Oryza sativa UAM2, Probable inactive UDP-arabinopyranose mutase 2

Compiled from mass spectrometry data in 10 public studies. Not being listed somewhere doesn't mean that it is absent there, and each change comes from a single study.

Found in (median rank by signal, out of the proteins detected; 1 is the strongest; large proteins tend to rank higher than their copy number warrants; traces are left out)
shoot (Oryza sativa with Rhizoctonia solani): no. 520 of 4300 (1 study)
shoot: no. 520 of 4300 (1 study)
anther: no. 460 of 1700 (1 study)
seedling: no. 990 of 4200 (1 study)
leaf: no. 1300 of 6800 (6 studies, 770 to 5900)
leaf (Oryza sativa with Magnaporthe oryzae): no. 1000 of 2300 (1 study)
seed: no. 2100 of 6000 (1 study)
cultured cells: no. 1200 of 1900 (1 study)

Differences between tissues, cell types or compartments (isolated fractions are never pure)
seed vs leaf, in Oryza sativa: 1.7-fold lower (n=3)